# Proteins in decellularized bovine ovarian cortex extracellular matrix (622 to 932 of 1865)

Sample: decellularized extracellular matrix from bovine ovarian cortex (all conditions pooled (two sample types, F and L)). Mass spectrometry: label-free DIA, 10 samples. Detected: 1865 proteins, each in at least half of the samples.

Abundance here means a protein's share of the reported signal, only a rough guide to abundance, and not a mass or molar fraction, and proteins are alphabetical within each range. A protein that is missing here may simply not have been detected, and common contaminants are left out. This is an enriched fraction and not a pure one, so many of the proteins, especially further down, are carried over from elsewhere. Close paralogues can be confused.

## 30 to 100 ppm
gene	protein_name	annotated_in
A0A6B9SE37	Ig lamda chain variable region	
ABI3BP	ABI family, member 3 (NESH) binding protein	
ACAA2	3-ketoacyl-CoA thiolase, mitochondrial	mitochondrion
ACADM	Medium-chain specific acyl-CoA dehydrogenase, mitochondrial	mitochondrion
ACADS	Short-chain specific acyl-CoA dehydrogenase, mitochondrial	mitochondrion
ACAN	Aggrecan core protein	secreted and extracellular space
ACAT1	Acetyl-CoA acetyltransferase, mitochondrial	mitochondrion
ACAT2	Acetyl-CoA acetyltransferase 2	
ACLY	ATP-citrate synthase	cytoplasm and cytosol
ACO1	Cytoplasmic aconitate hydratase	cytoplasm and cytosol
ACO2	Aconitate hydratase, mitochondrial	mitochondrion
ACTR3	Actin-related protein 3	cytoplasm and cytoskeleton
ADAMTSL4	ADAMTS like 4	
AHCYL1	Adenosylhomocysteinase	
AK3	GTP:AMP phosphotransferase AK3, mitochondrial	mitochondrion
ALDH2	Aldehyde dehydrogenase, mitochondrial	mitochondrion
ALDH9A1	4-trimethylaminobutyraldehyde dehydrogenase	cytoplasm and cytosol
ANGPT4	Angiopoietin-4	secreted
ANGPTL2	Angiopoietin like 2	
ANKFY1	Ankyrin repeat and FYVE domain containing 1	
ANP32A	Acidic leucine-rich nuclear phosphoprotein 32 family member A	nucleus and cytoplasm
ANXA11	Annexin A11	cytoplasm and melanosome
AOC3	Amine oxidase [copper-containing] 3	cell membrane
AP2B1	AP-2 complex subunit beta	cell membrane and membrane
APEX1	DNA repair nuclease/redox regulator APEX1	nucleus and nucleolus
API5	Apoptosis inhibitor 5	
APOE	Apolipoprotein E	secreted and extracellular space
ARFIP1	ADP ribosylation factor interacting protein 1	
ARHGAP1	Rho GTPase activating protein 1	
ARHGDIA	Rho GDP-dissociation inhibitor 1	cytoplasm
ARHGEF7	Rho guanine nucleotide exchange factor 7	
ARPC3	Actin-related protein 2/3 complex subunit 3	cytoplasm and cytoskeleton
ARPC4	Actin-related protein 2/3 complex subunit 4	cytoplasm and cytoskeleton
ARPC5L	Actin-related protein 2/3 complex subunit 5-like protein	cytoplasm and cytoskeleton
ATP5F1C	ATP synthase F(1) complex subunit gamma, mitochondrial	mitochondrion
ATP5ME	ATP synthase F(0) complex subunit e, mitochondrial	mitochondrion
ATP6V0D1	V-type proton ATPase subunit d 1	membrane and lysosome
B2M	Beta-2-microglobulin	secreted
BAG6	BCL2-associated athanogene 6	
BCAS2	Pre-mRNA-splicing factor SPF27	
BDH2	Dehydrogenase/reductase SDR family member 6	cytoplasm
C11HXORF26	Polysaccharide biosynthesis domain containing 1	
C4A	Complement component 4A	
C4BPA	C4b-binding protein alpha chain	secreted
C5	Complement component 5	
C8A	Complement C8 alpha chain	
C8B	Complement component 8 subunit beta	
CACNA2D1	Calcium voltage-gated channel auxiliary subunit alpha2delta 1	
CACYBP	Calcyclin-binding protein	nucleus and cytoplasm
CANX	Calnexin	
CAV1	Caveolin-1	Golgi and cell membrane
CAVIN3	Caveolae-associated protein 3	cytoplasm and membrane
CBX5	Chromobox 5	
CCDC6	Coiled-coil domain containing 6	
CCT4	T-complex protein 1 subunit delta	cytoplasm and melanosome
CCT6A	T-complex protein 1 subunit zeta	cytoplasm
CCT7	T-complex protein 1 subunit eta	cytoplasm
CLIC1	Chloride intracellular channel protein 1	nucleus and cytoplasm
CLIC4	Chloride intracellular channel protein 4	cytoplasm and cytoskeleton
CLTA	Clathrin light chain A	cytoplasmic vesicle membrane and membrane
CLTC	Clathrin heavy chain 1	cytoplasmic vesicle membrane and membrane
CNBP	CCHC-type zinc finger nucleic acid binding protein	nucleus and cytoplasm
CNN3	Calponin-3	
COL6A5	Collagen type VI alpha 5 chain	
COL8A1	COL8A1 protein	
COPB2	Coatomer subunit beta'	cytoplasm and cytosol
COPG1	Coatomer subunit gamma-1	cytoplasm and cytosol
COPS4	COP9 signalosome complex subunit 4	cytoplasm and nucleus
CORO1B	Coronin	
COX6B1	Cytochrome c oxidase subunit 6B1	mitochondrion
COX7A2	Cytochrome c oxidase subunit 7A2, mitochondrial	mitochondrion
CRIP1	Cysteine-rich protein 1	
CRKL	CRK like proto-onco, adaptor protein	
CROCC	Ciliary rootlet coiled-coil, rootletin	
CTBP1	C-terminal binding protein 1	
CTNNA1	Catenin alpha-1	cytoplasm and cytoskeleton
CTSD	Cathepsin D	lysosome and melanosome
CTSF	Cathepsin F	
DBNL	Drebrin-like protein	cytoplasm and cytoskeleton
DCHS1	Dachsous cadherin-related 1	
DCLK1	DCLK1 protein	
DCTN1	Dynactin subunit 1	
DCTPP1	dCTP pyrophosphatase 1	cytoplasm and cytosol
DCXR	L-xylulose reductase	membrane
DDX31	DEAD-box helicase 31	
DHFR	Dihydrofolate reductase	mitochondrion and cytoplasm
DHX9	ATP-dependent RNA helicase A	nucleus and nucleoplasm
DLST	Dihydrolipoyllysine-residue succinyltransferase component of 2-oxoglutarate dehydrogenase complex, mitochondrial	mitochondrion and nucleus
DNAJA2	DnaJ homolog subfamily A member 2	membrane
DNAJB1	DnaJ homolog subfamily B member 1	cytoplasm and nucleus
DNPH1	2'-deoxynucleoside 5'-phosphate N-hydrolase 1	
DPY30	Protein dpy-30 homolog	nucleus and Golgi
DTYMK	dTMP kinase	
DUSP28	Dual specificity phosphatase 28	
DYNC1H1	Dynein cytoplasmic 1 heavy chain 1	
ECH1	Enoyl-CoA hydratase 1	
EEF1G	Elongation factor 1-gamma	
EHD2	EH-domain containing 2	
EIF2S1	Eukaryotic translation initiation factor 2 subunit 1	cytoplasm and stress granule
EIF3F	Eukaryotic translation initiation factor 3 subunit F	
EIF4A2	Eukaryotic initiation factor 4A-II	
EIF5A	Eukaryotic translation initiation factor 5A-1	cytoplasm and nucleus
ELAVL1	ELAV-like protein	
EPB41L2	Erythrocyte membrane protein band 4.1 like 2	
ERC1	ELKS/RAB6-interacting/CAST family member 1	
ETFA	Electron transfer flavoprotein subunit alpha, mitochondrial	mitochondrion
ETHE1	Persulfide dioxygenase ETHE1, mitochondrial	cytoplasm and nucleus
F2	Prothrombin	secreted and extracellular space
FARSA	Phenylalanine--tRNA ligase alpha subunit	
FBL	FBL protein	
FBXW8	F-box and WD repeat domain containing 8	
FH	Fumarate hydratase, mitochondrial	
FKBP2	Peptidyl-prolyl cis-trans isomerase FKBP2	endoplasmic reticulum
FLNB	Filamin B	
FUBP1	Far upstream element binding protein 1	
G3N0S9	Sushi domain-containing protein	
GAPDHS	Glyceraldehyde-3-phosphate dehydrogenase, testis-specific	cytoplasm
GAS7	Growth arrest specific 7	
GCDH	Glutaryl-CoA dehydrogenase, mitochondrial	mitochondrion
GET3	ATPase GET3	cytoplasm and endoplasmic reticulum
GLUD1	Glutamate dehydrogenase 1, mitochondrial	mitochondrion and endoplasmic reticulum
GNA13	G protein subunit alpha 13	
GOT2	Aspartate aminotransferase, mitochondrial	mitochondrion and cell membrane
GPSM1	G protein signaling modulator 1	
GRB2	Growth factor receptor-bound protein 2	
GRWD1	Glutamate-rich WD repeat-containing protein 1	nucleus and nucleolus
GTF2A2	Transcription initiation factor IIA subunit 2	
GYG1	Glycogenin 1	
HADH	Hydroxyacyl-CoA dehydrogenase	
HADHA	Enoyl-CoA hydratase	
HCFC1	Host cell factor C1	
HDGFL3	LOC784070 protein	
HNRNPH2	Heterogeneous nuclear ribonucleoprotein H2	nucleus and nucleoplasm
HSPA12A	Heat shock protein family A (Hsp70) member 12A	
HSPA4	Heat shock 70 kDa protein 4	
HSPB8	Heat shock protein beta-8	cytoplasm and nucleus
HTRA2	Serine protease HTRA2, mitochondrial	mitochondrion
IDH3G	Isocitrate dehydrogenase [NAD] subunit gamma, mitochondrial	mitochondrion
IFT22	Intraflagellar transport protein 22 homolog	cell projection and cilium
IGFBP7	IGFBP7 protein	
ILKAP	Integrin-linked kinase-associated serine/threonine phosphatase 2C	cytoplasm
ISLR	Immunoglobulin superfamily containing leucine-rich repeat protein	secreted
ITCH	E3 ubiquitin-protein ligase	
ITGA1	Integrin subunit alpha 1	
ITGA9	Integrin subunit alpha 9	
KCTD12	Potassium channel tetramerization domain containing 12	
KPNB1	Karyopherin subunit beta 1	
LAMA3	Laminin subunit alpha 3	
LAMP2	Lysosomal-associated membrane protein 2	
LANCL1	Glutathione S-transferase LANCL1	cytoplasm and cell membrane
LANCL2	LANCL2 protein	
LAP3	Cytosol aminopeptidase	cytoplasm
LGALS9	Galectin-9	cytoplasm and nucleus
LOC515358	Malignant T-cell-amplified sequence	
LOC516355	Luc7-like protein	
LSM4	U6 snRNA-associated Sm-like protein LSm4	nucleus
LSM6	LSM6 homolog, U6 small nuclear RNA and mRNA degradation associated	
LTBP3	Latent transforming growth factor beta binding protein 3	
MAOB	Amine oxidase [flavin-containing] B	mitochondrion
MAP-2	Microtubule-associated protein	
MAP3K20	Mitogen-activated protein kinase kinase kinase 20	
MAPK1	Mitogen-activated protein kinase 1	nucleus and cytoplasm
MFGE8	Lactadherin	membrane and secreted
MLF2	Myeloid leukemia factor 2	
MMP14	Matrix metalloproteinase-14	cell membrane and melanosome
MOBKL3	MOB family member 4, phocein	
MTAP	S-methyl-5'-thioadenosine phosphorylase	cytoplasm and nucleus
MYEF2	Myelin expression factor 2	
NAP1L4	Nucleosome assembly protein 1-like 4	nucleus and cytoplasm
NAPA	Alpha-soluble NSF attachment protein	cell membrane
NARS	Asparagine--tRNA ligase, cytoplasmic	cytoplasm
NAXD	ATP-dependent (S)-NAD(P)H-hydrate dehydratase	mitochondrion
NDRG1	Protein NDRG1	cytoplasm and cytosol
NDUFS3	NADH dehydrogenase [ubiquinone] iron-sulfur protein 3, mitochondrial	mitochondrion
NIPSNAP1	Nipsnap homolog 1	
NIPSNAP2	Glioblastoma amplified sequence	
NSFL1C	NSFL1 cofactor p47	nucleus and Golgi
NUBP2	Cytosolic Fe-S cluster assembly factor NUBP2	nucleus and cytoplasm
NUCKS1	Nuclear ubiquitous casein and cyclin-dependent kinase substrate 1	nucleus and chromosome
NUDC	Nuclear migration protein nudC	cytoplasm and cytoskeleton
NUDT5	Nudix hydrolase 5	
NUP54	Nucleoporin 54	
NUP62	Nucleoporin 62	
OGDH	2-oxoglutarate dehydrogenase complex component E1	mitochondrion and nucleus
P82943	Regakine-1	secreted
PABPC1	Polyadenylate-binding protein 1	cytoplasm and stress granule
PAICS	Multifunctional protein ADE2	
PARP1	Poly [ADP-ribose] polymerase 1	chromosome and nucleus
PAWR	Pro-apoptotic WT1 regulator	
PCNA	Proliferating cell nuclear antigen	nucleus
PDCD6IP	Programmed cell death 6 interacting protein	
PDHB	Pyruvate dehydrogenase E1 component subunit beta, mitochondrial	mitochondrion
PDXK	Pyridoxal kinase	cytoplasm and cytosol
PFN1	Profilin-1	cytoplasm and cytoskeleton
PGM5	PGM5 protein	
PHGDH	D-3-phosphoglycerate dehydrogenase	
PITHD1	MGC159500 protein	
PLBD2	Putative phospholipase B-like 2	lysosome
PLS3	Plastin-3	cytoplasm
PLXNB2	Plexin B2	
PNP	Purine nucleoside phosphorylase	cytoplasm
POLR1C	DNA-directed RNA polymerases I and III subunit RPAC1	nucleus and cytoplasm
POLR2H	DNA-directed RNA polymerases I, II, and III subunit RPABC3	nucleus and nucleolus
PPP1R7	Protein phosphatase 1 regulatory subunit 7	nucleus
PSMA1	Proteasome subunit alpha type-1	cytoplasm and nucleus
PSMA3	Proteasome subunit alpha type-3	cytoplasm and nucleus
PSMA7	Proteasome subunit alpha type-7	cytoplasm and nucleus
PSMB4	Proteasome subunit beta type-4	cytoplasm and nucleus
PSMC1	Proteasome (Prosome, macropain) 26S subunit, ATPase, 1	
PTBP1	Polypyrimidine tract-binding protein 1	nucleus
PTGFRN	Prostaglandin F2 receptor inhibitor	
PTK7	Protein tyrosine kinase 7 (inactive)	
PURB	Purine rich element binding protein B	
PYGL	Glycogen phosphorylase, liver form	cytoplasm and cytosol
RAB14	Ras-related protein Rab-14	
RAB35	RAB35 protein	
RAC1	Ras-related C3 botulinum toxin substrate 1	cell membrane and melanosome
RAD23B	UV excision repair protein RAD23 homolog B	nucleus and cytoplasm
RALB	Small monomeric GTPase	
RALY	RALY protein	
RAP2C	Ras-related protein Rap-2c	cytoplasm and recycling endosome membrane
RBMX	RNA-binding motif protein, X chromosome	
RCC2	RCC2 protein	
RCN1	Reticulocalbin 1	
RETN	Resistin	secreted
RHOA	Transforming protein RhoA	cell membrane and cytoplasm
RNASEH2C	Ribonuclease H2 subunit C	nucleus
RPA1	Replication protein A subunit	
RPA2	Replication protein A2	
RPL10	Large ribosomal subunit protein uL16	cytoplasm
RPL12	Large ribosomal subunit protein uL11	cytoplasm
RPL13	Large ribosomal subunit protein eL13	cytoplasm
RPL24	Large ribosomal subunit protein eL24	cytoplasm
RPL32	Large ribosomal subunit protein eL32	cytoplasm
RPL4	Large ribosomal subunit protein uL4	cytoplasm
RPL7A	Large ribosomal subunit protein eL8	cytoplasm
RPL8	Large ribosomal subunit protein uL2	cytoplasm
RPLP0	Large ribosomal subunit protein uL10	nucleus and cytoplasm
RPS14	Ribosomal protein S14	
RPS15A	Small ribosomal subunit protein uS8	cytoplasm and nucleus
RPS2	Small ribosomal subunit protein uS5	cytoplasm and nucleus
RPS23	Small ribosomal subunit protein uS12	cytoplasm and cytosol
RPS25	Small ribosomal subunit protein eS25	cytoplasm
RPS26	Small ribosomal subunit protein eS26	cytoplasm and cytosol
RPS28	Small ribosomal subunit protein eS28	cytoplasm and cytosol
RPS3A	Small ribosomal subunit protein eS1	cytoplasm and nucleus
RRAS	RAS related	
RSU1	Ras suppressor protein 1	
RTRAF	RNA transcription, translation and transport factor protein	
SAFB	SAFB protein	
SAO	Amine oxidase	
SAP18	Histone deacetylase complex subunit SAP18	nucleus and cytoplasm
SEC13	Protein SEC13 homolog	cytoplasmic vesicle and copii-coated vesicle membrane
SEC23A	Protein transport protein Sec23A	cytoplasmic vesicle and copii-coated vesicle membrane
SELENBP1	Methanethiol oxidase	nucleus and cytoplasm
SEPHS1	Selenide, water dikinase 1	cell membrane and nucleus
SERPINA3-4/SERPINA3-6/SERPINA3-3	Serpin A3-4	cytoplasmic vesicle and secretory vesicle
SERPIND1	SERPIND1 protein	
SERPINF2	Alpha-2-antiplasmin	secreted
SERPING1	Serpin family G member 1	
SF3B5	Splicing factor 3B subunit 5	nucleus
SH3GL1	Endophilin-A2	cytoplasm and early endosome membrane
SMC3	Structural maintenance of chromosomes protein 3	nucleus and chromosome
SNRPE	Small nuclear ribonucleoprotein E	cytoplasm and cytosol
SNTB2	SNTB2 protein	
SNX2	Sorting nexin-2	early endosome membrane and cell projection
SNX5	Sorting nexin-5	endosome and early endosome
SNX9	Sorting nexin	
SOD2	Superoxide dismutase [Mn], mitochondrial	mitochondrion
SORBS2	Uncharacterized protein	
SQSTM1	Sequestosome 1	
SRI	Sorcin	
SSR4	Translocon-associated protein subunit delta	endoplasmic reticulum
STRAP	Serine-threonine kinase receptor-associated protein	cytoplasm and nucleus
SUCLG1	Succinate--CoA ligase [ADP/GDP-forming] subunit alpha, mitochondrial	mitochondrion
SULT1A1	Sulfotransferase 1A1	cytoplasm
SUMO2/SUMO3	Small ubiquitin-related modifier 2	nucleus and pml body
SUN2	Sad1 and UNC84 domain containing 2	
SURF4	Surfeit locus protein 4	endoplasmic reticulum and Golgi
SYNCRIP	Synaptotagmin binding cytoplasmic RNA interacting protein	
TAGLN2	Transgelin-2	
TES	Testin	cytoplasm and cell junction
TFG	TFG protein	
TGFBR3	Transforming growth factor beta receptor 3	
TIMM8A	Mitochondrial import inner membrane translocase subunit Tim8 A	mitochondrion
TLN2	Talin 2	
TNKS1BP1	Tankyrase 1 binding protein 1	
TOLLIP	Toll-interacting protein	cytoplasm and endosome
TOR1AIP1	Torsin-1A-interacting protein 1	nucleus
TRAP1	Heat shock protein 75 kDa, mitochondrial	mitochondrion
TRIM25	Tripartite motif containing 25	
TUBG1/TUBG2	Tubulin gamma-1 chain	cytoplasm and cytoskeleton
U2AF2	Splicing factor U2AF subunit	
UBA1	Ubiquitin-like modifier-activating enzyme 1	cytoplasm and mitochondrion
UBE2M	NEDD8-conjugating enzyme Ubc12	
UCHL1	Ubiquitin carboxyl-terminal hydrolase isozyme L1	cytoplasm and endoplasmic reticulum
UNC119B	Unc-119 lipid binding chaperone B	
UQCRB	Cytochrome b-c1 complex subunit 7	mitochondrion
UQCRC2	Cytochrome b-c1 complex subunit 2, mitochondrial	mitochondrion
USP4	Ubiquitin carboxyl-terminal hydrolase 4	cytoplasm and nucleus
VPS26A	Vacuolar protein sorting-associated protein 26A	cytoplasm and endosome membrane
VPS4B	Vacuolar protein sorting-associated protein 4B	late endosome membrane
WDR37	WD repeat domain 37	
WDR5	WD repeat-containing protein 5	nucleus
YAP1	Yes1 associated transcriptional regulator	
YWHAH	14-3-3 protein eta	cytoplasm
ZC3HAV1L	Zinc finger CCCH-type containing, antiviral 1 like	
ZNF428	Zinc finger protein 428	
ZNRD2	Zinc ribbon domain containing 2	
ZP3	Zona pellucida sperm-binding protein 3	zona pellucida and cell membrane
ZP4	Zona pellucida sperm-binding protein 4	zona pellucida and cell membrane